## Ehhadh (Peroxisomal bifunctional enzyme) in Mus musculus

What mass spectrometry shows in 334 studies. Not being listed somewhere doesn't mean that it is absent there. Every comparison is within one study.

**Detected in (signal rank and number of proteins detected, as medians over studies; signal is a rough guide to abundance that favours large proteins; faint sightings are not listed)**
• kidney (Mus musculus with Mouse kidney parvovirus); #13 of 2100 (1 study)
• kidney; #23 of 4600 (29 studies, middle half 12 to 59)
• liver; #110 of 4300 (99 studies, middle half 66 to 200)
• kidney tubules; #140 of 6100 (2 studies, 73 to 210)
• hepatocytes; #120 of 3900 (5 studies, 25 to 1300)
• kidney cortex; #110 of 1800 (1 study)
• abscess interface (Mus musculus with Staphylococcus aureus); #210 of 2200 (1 study)
• small intestine epithelium; #300 of 4200 (2 studies)
• glomerulus; #300 of 4200 (5 studies, 120 to 840)
• colon epithelium (Mus musculus with Citrobacter rodentium); #370 of 6300 (1 study)
• lacrimal gland; #200 of 1500 (1 study)
• kidney glomerulus; #570 of 8800 (1 study)
• primary hepatocytes; #450 of 4900 (2 studies, 83 to 820)
• colon epithelial cells; #510 of 5800 (4 studies, 300 to 920)
• intestinal epithelial cells; #580 of 7300 (1 study)
• glomeruli; #670 of 9700 (1 study)
• liver sinusoidal endothelial cells; #550 of 6500 (1 study)
• ileum; #620 of 6100 (1 study)
• kidney abscess (Mus musculus with Staphylococcus aureus); #370 of 2100 (1 study)
• urine; #300 of 1300 (2 studies, 160 to 440)
• proximal colon; #660 of 5900 (1 study)
• intestinal villus; #280 of 1000 (1 study)
• gastric epithelial cells; #610 of 4400 (1 study)
• adipose tissue; #760 of 6500 (1 study)
• stomach; #970 of 7700 (3 studies, 700 to 3100)
• subcutaneous adipose tissue; #880 of 6200 (2 studies, 670 to 1100)
• jejunum; #760 of 4500 (4 studies, 340 to 2700)
• gonadal adipose tissue; #910 of 6400 (1 study)
• renal proximal tubule cells; #510 of 2000 (1 study)
• type II pneumocytes; #470 of 1600 (1 study)
• intestinal organoids; #810 of 4600 (3 studies, 570 to 830)
• gonadal white adipocytes; #1100 of 7600 (1 study)
• epididymal white adipose tissue; #840 of 4800 (5 studies, 690 to 1100)
• intestine; #960 of 6000 (4 studies, 130 to 1500)
• dentate gyrus; #880 of 4700 (1 study)
• cecum; #850 of 4200 (1 study)
• distal colon; #1000 of 6000 (1 study)
• B16 cells; #1100 of 5600 (1 study)
• small intestine; #1100 of 5200 (3 studies, 250 to 1500)
• subcutaneous white adipose tissue; #1200 of 6100 (3 studies, 620 to 1200)
• sperm; #1000 of 4200 (3 studies, 720 to 1500)
• visceral adipose tissue; #1300 of 6300 (2 studies, 950 to 1600)
• brown adipose tissue; #1100 of 4300 (11 studies, middle half 510 to 1200)
• fetal liver HSPCs; #1000 of 3800 (1 study)
• intestinal crypts; #1100 of 3800 (2 studies, 1000 to 1100)
• heart left ventricle; #1300 of 4600 (4 studies, 910 to 1700)
• Paneth cells; #1400 of 4600 (1 study)
• liver-recruited macrophages; #1400 of 4600 (1 study)
• intestinal crypt (Paneth cell-enriched); #650 of 1000 (1 study)
• cortical thymic epithelial cells; #1100 of 2900 (1 study)
• Paneth cells (Mus musculus with Salmonella enterica); #1400 of 4600 (1 study)
• colon enterocytes; #840 of 1500 (1 study)
• colon absorptive progenitor cells; #900 of 1600 (1 study)
• cardiomyocytes; #1700 of 5800 (2 studies, 1200 to 2200)
• NSC-34 cells; #1900 of 6300 (1 study)
• colon crypt stem cells; #950 of 1600 (1 study)
• B cells; #2000 of 6900 (3 studies, 1900 to 4600)
• pancreatic islets; #2100 of 7200 (4 studies, 1600 to 3800)
• right ventricle; #1800 of 4900 (3 studies, 1500 to 2200)
• B16-F10 cells; #2200 of 7400 (1 study)
• colon; #1700 of 4400 (8 studies, middle half 1700 to 1900)
• cancer-associated fibroblasts; #2000 of 5500 (1 study)
• dorsal root ganglion; #2700 of 8800 (2 studies, 920 to 4500)
• heart; #2000 of 4700 (16 studies, middle half 1500 to 2600)
• mesangial cells; #1800 of 3500 (1 study)
• alveolar macrophages; #1900 of 4000 (1 study)
• pancreas; #2600 of 7400 (2 studies, 2600 to 2700)
• left ventricle; #2200 of 4900 (4 studies, 1500 to 2400)
• podocytes; #1900 of 3500 (1 study)
• submandibular gland; #2000 of 3900 (1 study)
• large intestine; #2900 of 7300 (1 study)
• naive CD4+ T cells; #2300 of 4500 (1 study)
• quadriceps muscle; #2200 of 4000 (1 study)
• thymus; #3100 of 7900 (2 studies, 2700 to 3500)
• embryonic stem cells; #2900 of 6800 (5 studies, 2300 to 3500)
• sublingual gland; #2200 of 3900 (1 study)
• reprogrammed hepatocytes; #2200 of 3800 (1 study)
• alveolar type 2 cells; #2300 of 3700 (1 study)
• skeletal muscle; #2400 of 4200 (4 studies, 2000 to 4000)
• osteoclasts; #2200 of 3500 (1 study)
• liver endothelial cells; #2500 of 4100 (1 study)
• colon (Mus musculus with Citrobacter rodentium); #2700 of 4700 (1 study)
• MIN6 cells; #3600 of 8300 (1 study)
• brain endothelial cells; #2900 of 5500 (3 studies, 2300 to 3100)
• tendon; #2400 of 3600 (1 study)
• T cells; #3000 of 5700 (2 studies, 2200 to 3800)
• diaphragm; #3100 of 6100 (1 study)
• soleus muscle; #2800 of 5000 (3 studies, 2100 to 3200)
• glomerular endothelial cells; #2600 of 4000 (1 study)
• right atrium; #3100 of 5500 (2 studies, 2900 to 3200)
• left atrium; #3000 of 5300 (2 studies, 2800 to 3200)
• paw skin; #3500 of 6900 (2 studies, 2000 to 5000)
• cortical astrocytes; #3500 of 6500 (1 study)
• lung fibroblasts; #3800 of 7100 (1 study)
• microglia; #3900 of 7400 (1 study)
• forebrain; #4000 of 7600 (1 study)
• bone marrow-derived macrophages; #3900 of 7200 (2 studies, 3600 to 4200)
• neural retina; #3400 of 5300 (1 study)
• CD8+ T cells; #4000 of 7300 (4 studies, 2300 to 5500)
• cytotoxic T cells; #3800 of 6800 (3 studies, 2900 to 4100)
• embryo; #3600 of 5700 (1 study)
• lung; #3900 of 6600 (9 studies, middle half 3400 to 4800)
• Hepa 1-6 cells; #4300 of 7800 (1 study)
• pluripotent stem cells; #4100 of 7000 (1 study)
• spleen; #4500 of 8500 (4 studies, 2100 to 5400)
• testis; #3700 of 5500 (6 studies, 590 to 5500)
• sciatic nerve; #4200 of 7000 (3 studies, 1300 to 4200)
• CD4+ T cells; #4200 of 7100 (3 studies, 3900 to 4600)
• thoracic aorta; #4500 of 7900 (1 study)
• mammary xenograft tumor (Homo sapiens with Mus musculus); #4700 of 8300 (1 study)
• astrocytes; #4100 of 6200 (1 study)
• spinal cord macrophages; #4800 of 8400 (1 study)
• Th2 cells; #4500 of 7200 (2 studies, 4000 to 5000)
• γδT17 cells; #4200 of 6100 (1 study)
• bone marrow; #4800 of 7600 (2 studies, 4200 to 5400)
• mast cells; #4600 of 6600 (1 study)
• brain; #5600 of 9400 (3 studies, 4700 to 6700)
• retina; #5100 of 7300 (1 study)
• cerebral cortex; #5800 of 8600 (1 study)
• striatum; #6100 of 8800 (1 study)

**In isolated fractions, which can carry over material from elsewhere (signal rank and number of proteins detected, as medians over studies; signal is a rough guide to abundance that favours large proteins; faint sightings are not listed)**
• kidney, extracted fraction; #15 of 2300 (1 study)
• kidney, nuclear extract; #34 of 7200 (1 study)
• liver, nuclear extract; #43 of 6500 (1 study)
• kidney, mitochondria; #26 of 1100 (2 studies, 5 to 48)
• liver, mitochondria; #35 of 1600 (9 studies, middle half 18 to 48)
• liver, membranes; #56 of 3500 (1 study)
• liver, cytoplasm; #83 of 6600 (1 study)
• primary hepatocytes, insoluble fraction; #52 of 2200 (1 study)
• liver, extracellular matrix; #61 of 2800 (1 study)
• intestinal organoids, mitochondria; #60 of 2700 (1 study)
• kidney tubular epithelial cells, mitochondria; #46 of 1400 (1 study)
• kidney, ribosomes; #27 of 310 (1 study)
• kidney, integral membranes; #71 of 1700 (1 study)
• intestine, integral membranes; #110 of 1900 (1 study)
• liver, nucleus; #180 of 2800 (1 study)
• liver, post-nuclear supernatant; #260 of 3800 (1 study)
• liver, extracellular vesicles; #220 of 1400 (1 study)
• liver, pericentric heterochromatin; #290 of 2100 (1 study)
• blood plasma, extracellular vesicles; #290 of 1500 (1 study)
• brown adipose tissue, mitochondria; #260 of 1100 (5 studies, 180 to 670)
• heart, decellularized extracellular matrix; #780 of 2600 (1 study)
• heart left ventricle, soluble fraction; #1100 of 5500 (1 study)
• gonadal white adipocytes, culture medium; #2000 of 6900 (1 study)

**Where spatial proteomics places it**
• peroxisome; kidney, liver

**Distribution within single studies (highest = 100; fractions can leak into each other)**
• kidney mitochondria 100, liver mitochondria 56, brown adipose tissue mitochondria 2, heart mitochondria 1
• left ventricle 100, right ventricle 86, right atrium 16, left atrium 16
• kidney 100, liver 45, heart 37, lung 37, down to spleen 23
• kidney 100, liver 19, brain 9
• intestinal villus 100, intestinal crypt (Paneth cell-enriched) 28
• kidney 100, thymus 1, spleen 1, lung 1
• kidney 100, liver 32, brain 7
• kidney 100, liver 22, gonadal adipose tissue 18, subcutaneous white adipose tissue 12, down to brain 1
• dorsal root ganglion 100, sciatic nerve 66, paw skin 33, dorsal spinal cord 13

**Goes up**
• anti-IgM + IL-4 (40 h) vs naive, in B cells purified from lymph nodes of adult C57BL/6 mice: 1.6-fold (n=3)
• cold (6 °C) for 24 h vs thermoneutrality (30 °C), in crude mitochondrial fraction from brown adipose tissue of adult mice: 18-fold (n=3)
• cold (6 °C) for 3 days vs thermoneutrality (30 °C), in crude mitochondrial fraction from brown adipose tissue of adult mice: 20-fold (n=3)
• cold (6 °C) for 7 days vs thermoneutrality (30 °C), in crude mitochondrial fraction from brown adipose tissue of adult mice: 23-fold (n=3)
• Emc3 knockout vs floxed control, in brown adipose tissue of mice: 2.5-fold (n=3)
• fish-oil omega-3 diet vs control high-fat diet, in muscle-specific Taz knockout, in gastrocnemius muscle of adult male mice: 1.6-fold (n=5)
• differentiated enterocyte-like state (Wnt inhibition with IWP-2) vs crypt-like state (Wnt stimulation with CHIR99021), in mini-gut organoids grown from mouse Lgr5+ intestinal stem cells in Matrigel: 5-fold (n=3)
• differentiated (Wnt inhibition, IWP-2) vs crypt-like (Wnt stimulation, CHIR99021), in mini-gut organoids grown in Matrigel from mouse Lgr5+ intestinal stem cells: 5-fold (n=3)
• AEP knockout vs wild type, in kidney lysosomal fractions of mice: 1.7-fold (n=3)
• 4 weeks vs 1 week of age, in kidney of C57BL/6J mice: 4.6-fold (n=10)
• high-fat diet and L-NAME vs standard chow diet, in left ventricle of adult mice: 1.6-fold (n=5)
• Coasy ASO vs control ASO, both on CDAHFD, in liver of mice: 8.2-fold (n=6)
• NRF1 knockout vs control, in liver of adult C57BL/6 mice: 1.6-fold (n=12)
• IMT vs vehicle, both on a high-fat diet, in liver tissue of adult male C57BL/6N mice on a high-fat diet: 2.1-fold (n=3)
• lanifibranor (30 mg/kg, 21 days) vs vehicle, in liver of female Lal-/- (lysosomal acid lipase-deficient) mice: 21-fold (n=4)
• high-fat diet vs regular chow diet, 6 months, in liver of Ldlr-deficient mice: 2.1-fold (n=6)
• hepatocyte-specific Atg7 knockout vs control, in cytoplasmic fraction of livers from 3-month-old C57BL/6 mice: 2-fold
• hepatocyte Atg7 knockout with p62 S351A vs control, in cytoplasmic fraction of livers from 3-month-old C57BL/6 mice: 1.7-fold
• hepatocyte Atg7 knockout with p62 T352A vs control, in cytoplasmic fraction of livers from 3-month-old C57BL/6 mice: 1.8-fold
• HCC recurrence vs no recurrence, in distant normal liver tissue of mice with hepatocellular carcinoma: 1.6-fold (n=7)
• fast food-mimicking diet vs low-fat diet, both at 22 °C for 24 weeks, in liver of adult male mice: 1.6-fold (n=6)
• high-fat diet vs normal chow diet, in liver of mice: 1.5-fold (n=8)
• 32 °C vs 37 °C, both in 350 mOsm/l medium, in quiescent primary lung fibroblasts from mice, grown to confluence in culture: 1.4-fold (n=2)
• tirapazamine-resistant subline (kept in 5 µM tirapazamine) vs parental line, in mouse MH22a hepatoma cells: 1.5-fold (n=3)
• 8F mini-oocytes (day 21) vs in vivo fully grown oocytes, in oocyte-like cells (mini-oocytes) induced in culture from mouse embryonic stem cells vs fully grown oocytes collected from ovaries of mice: 6.5-fold (n=3)
• postnatal day 21 vs day 15, in oocytes isolated from mouse ovaries: 2.4-fold (n=6)
• beta-cell Vps41 knockout vs floxed control, in pancreatic islets of female mice: 2.1-fold (n=3)
• dietary restriction vs ad libitum feeding, in small intestinal crypts of young mice: 1.7-fold (n=4)
• cold (5 °C) vs thermoneutral (30 °C), 3 weeks, in subcutaneous white adipose tissue of male C57BL/6J mice: 3.3-fold (n=5)
• Mov10l1 conditional knockout vs littermate control, in testes of adult mice: 2.4-fold (n=5)

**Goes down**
• Usp30 knockout vs wild type, both restimulated with anti-CD3 for 4.5 h plus cycloheximide, in in vitro activated cytotoxic T lymphocytes from mouse, maintained in IL-2: 1.6-fold (n=4)
• 24 h of epiblast-like cell induction vs untreated, in mouse embryonic stem cells (E14TG2a) differentiated towards epiblast-like cells: 1.9-fold (n=4)
• 48 h of epiblast-like cell induction vs untreated, in mouse embryonic stem cells (E14TG2a) differentiated towards epiblast-like cells: 10-fold (n=4)
• 72 h of epiblast-like cell induction vs untreated, in mouse embryonic stem cells (E14TG2a) differentiated towards epiblast-like cells: 15-fold (n=4)
• serum/LIF steady state vs 2iL ground state, in mouse E14Tg2a embryonic stem cells: quantified only in 2iL ground state (n=3)
• epiblast-like stem cells (72 h) vs 2iL ground state, in mouse E14Tg2a embryonic stem cells: 8.1-fold (n=3)
• 2iL to serum/LIF for 1 day vs 2iL, in mouse E14Tg2a embryonic stem cells: 9.5-fold (n=3)
• 2iL to serum/LIF for 3 days vs 2iL, in mouse E14Tg2a embryonic stem cells: 8.8-fold (n=3)
• 2iL to serum/LIF for 7 days vs 2iL, in mouse E14Tg2a embryonic stem cells: 15-fold (n=3)
• epiblast-like cells (48 h differentiation) vs naive embryonic stem cells, both wild type, in epiblast-like cells differentiated for 48 h from mouse J1 embryonic stem cells vs naive mouse J1 embryonic stem cells cultured in 2i/LIF: 2.9-fold (n=3)
• 8 weeks high-fat diet vs 8 weeks regular chow, in epididymal visceral white adipose tissue of mice: 3-fold (n=5)
• 4 weeks high-fat diet then 4 weeks chow vs 8 weeks regular chow, in epididymal visceral white adipose tissue of mice: 3.9-fold (n=5)
• 72 h vs 0 h, in mouse embryonic stem cell-derived gastruloids: 1.7-fold (n=3)
• heterozygous Chchd10 mutant knock-in vs wild type, in heart tissue of mice: 1.7-fold (n=4)
• Rbm20 knockout vs wild type, in NP-40 soluble fraction of left ventricles of 14-17 week old mice: 1.4-fold (n=4)
• high-fat diet-induced obesity vs chow-fed control, in inguinal white adipose tissue of adult male C57BL/6J mice: 1.7-fold (n=5)
• unilateral ureteral obstruction vs sham operation, in kidney of adult mice: 6.7-fold (n=5)
• high-fat diet vs standard diet, in wild-type mice, in kidney of adult mice: 1.8-fold (n=4)
• liver-specific Uox knockout vs control, in kidney of mice with hepatocyte-specific Uox deletion and control mice: 1.7-fold (n=6)
• polypharmacy vs control, old males, in left ventricle of old male C57BL/6JArc mice: 1.5-fold (n=7)
• Slc6a6 (TauT) knockout vs wild type, in Lin-negative leukemia stem cells sorted from spleens of leukemic mice: 1.6-fold (n=5)
• Apc/Smad4 intestinal cancer cachexia vs wild-type littermates, females, in liver of C57BL/6N-background mice: 2.2-fold (n=2)
• Apc/Smad4 intestinal cancer cachexia vs wild-type littermates, males, in liver of C57BL/6N-background mice: 2.3-fold (n=2)
• SEKI melanoma xenograft cachexia vs tumour-free controls, females, in liver of BALB/c nude mice: 2.6-fold (n=2)
• SEKI melanoma xenograft cachexia vs tumour-free controls, males, in liver of BALB/c nude mice: 1.6-fold (n=2)
• MYC-driven hepatocellular carcinoma (MYC on) vs normal liver (MYC off), in liver of LAP-tTA/tetO-MYC mice: 4-fold (n=9)
• hepatocyte Tsc1 knockout vs wild type, in livers of adult female mice after 24 h fasting: 1.6-fold (n=4)
• hepatocyte Tsc1 knockout with RagA GTP vs wild type, in livers of adult female mice after 24 h fasting: 2.6-fold (n=4)
• C26 tumour-bearing cachexia vs PBS control, both vehicle-treated, in liver of adult male CD2F1 mice: 3.1-fold (n=4)
• IL-4 vs untreated, in cultured primary mouse mast cells: 1.8-fold (n=4)
• IL-4 and IL-33 vs untreated, in cultured primary mouse mast cells: 1.8-fold (n=4)
• Ndufs4 knockout vs non-targeting control, in allograft tumors of mouse melanoma cells grown in C57BL/6 mice: 1.7-fold (n=4)
• Pkp2 conditional knockout vs control, in right ventricle of mice: 1.7-fold (n=5)
• chronic hypoxia vs standard chow diet (normoxia), in right ventricle of adult mice: 1.5-fold (n=4)
• 4 weeks vs 1 week of age, in spleen of C57BL/6J mice: 1.6-fold (n=10)

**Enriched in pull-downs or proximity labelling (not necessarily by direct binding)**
• GST-Zfp697 pull-down vs GST alone, in GST pull-downs from nuclear extracts of livers of adult male C57BL/6N mice: 42-fold (n=3)

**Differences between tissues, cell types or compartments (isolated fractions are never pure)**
• abscess interface vs cortex, 10 days post infection, in Mus musculus: 40-fold lower (n=2)
• isolated brain endothelial cells vs full brain tissue, in Mus musculus: 6.1-fold higher (n=4)
• cTECs vs mTECs, in Mus musculus: 1.5-fold higher (n=3)
• distal vs proximal colon epithelium, in Mus musculus: 1.6-fold lower (n=4)
• dorsal spinal cord vs dorsal root ganglia, in Mus musculus: 7.5-fold lower (n=6)
• heart vs brown adipose tissue, in Mus musculus mitochondria: 1.8-fold lower (n=5)
• crypt region (Paneth cell-enriched) vs villi, in laser-capture microdissected regions of mouse small intestine: 3.3-fold lower (n=3)
• villi vs crypts, both pair-fed, in Mus musculus: 1.9-fold higher (n=7)
• kidney vs liver, in Mus musculus ribosomes: 7.8-fold higher (n=4)
• kidney vs brain, in Mus musculus: 11-fold higher (n=2)
• kidney vs brain, in Mus musculus: 14-fold higher (n=2)
• kidney vs liver, ZT7, in Mus musculus nuclear extract: 2.8-fold higher (n=3)
• abscess vs cortex, 4 days post infection, in Mus musculus: 4.1-fold lower (n=3)
• left atrium vs left ventricle, in heart tissue of mice: 5.8-fold lower (n=3)
• Lgr5-high cells vs Lgr5-low cells, in Mus musculus: 2.2-fold lower (n=12)
• liver vs heart, in Mus musculus mitochondria: 52-fold higher (n=5)
• lobule layer 8 vs lobule layer 1, in hepatocytes sorted by CD73 and E-cadherin from mouse liver: 2.1-fold lower (n=5)
• liver vs kidney, in Mus musculus: 2.2-fold lower (n=4)
• liver vs brain, in Mus musculus: 2.1-fold higher (n=2)
• liver vs brain, in Mus musculus: 4.6-fold higher (n=2)
• lung vs kidney, in Mus musculus: 29000-fold lower (n=3)
• lung vs liver, in Mus musculus membranes: 71-fold lower (n=3)
• lung vs liver, ZT7, in Mus musculus nuclear extract: 100-fold lower (n=3)
• lung vs liver, ZT10, in Mus musculus nuclear extract: 120-fold lower (n=3)
• mesangial cells vs endothelial cells, in Mus musculus: 2-fold higher (n=5)
• right atrium vs right ventricle, in heart tissue of mice: 5.3-fold lower (n=3)
• epithelial cell-enriched fraction vs whole jejunum tissue, in Mus musculus: 2.5-fold higher (n=9)

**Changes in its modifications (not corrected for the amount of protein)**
• K355 lactylation (Q9DBM2): severe AKI day 7 vs control, in kidney of mice: 2.8-fold lower (n=3)